**RPLP2 – Large ribosomal subunit protein P2, Macaca mulatta**

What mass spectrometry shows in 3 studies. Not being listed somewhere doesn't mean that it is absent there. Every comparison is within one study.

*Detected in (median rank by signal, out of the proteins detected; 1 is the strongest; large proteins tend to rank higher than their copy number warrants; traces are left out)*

• pancreas — rank 80 of 5300 (1 study)
• thymus — rank 120 of 6800 (1 study)
• skin of back — rank 120 of 5300 (1 study)
• cecum — rank 140 of 6500 (1 study)
• adrenal gland — rank 150 of 7100 (1 study)
• stomach — rank 170 of 6600 (1 study)
• pituitary gland — rank 220 of 7200 (1 study)
• spleen — rank 220 of 6400 (1 study)
• duodenum — rank 220 of 5900 (1 study)
• uterus — rank 220 of 4800 (1 study)
• ovary — rank 230 of 4400 (1 study)
• fallopian tube — rank 330 of 6400 (1 study)
• thyroid gland — rank 310 of 5000 (1 study)
• liver — rank 340 of 4900 (1 study)
• lung — rank 460 of 6200 (1 study)
• aortic arch — rank 440 of 4800 (1 study)
• supramarginal gyrus — rank 530 of 6200 (1 study)
• hippocampus — rank 590 of 5800 (1 study)
• carotid artery — rank 550 of 4500 (1 study)
• superior temporal gyrus — rank 660 of 6000 (1 study)
• ileocecum — rank 630 of 5300 (1 study)
• frontal pole — rank 700 of 6000 (1 study)
• femoral artery — rank 590 of 3500 (1 study)
• facial skin — rank 730 of 3400 (1 study)
• skeletal muscle — rank 570 of 2000 (1 study)
• kidney — rank 1100 of 5900 (1 study)
• hypothalamus — rank 1200 of 6100 (1 study)
• heart — rank 1200 of 3300 (1 study)
• femoral vein — rank 1400 of 3300 (1 study)

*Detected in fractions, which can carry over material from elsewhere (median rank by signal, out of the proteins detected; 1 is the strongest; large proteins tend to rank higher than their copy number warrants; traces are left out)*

• prefrontal cortex, heat-stable fraction — rank 100 of 1200 (1 study)

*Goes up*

• albumin-depleted amniotic fluid from pregnant rhesus macaques; gestation day 110 vs day 85: 2.4-fold (n=7)
• albumin-depleted amniotic fluid from pregnant rhesus macaques; gestation day 135 vs day 85: 1.8-fold (n=7)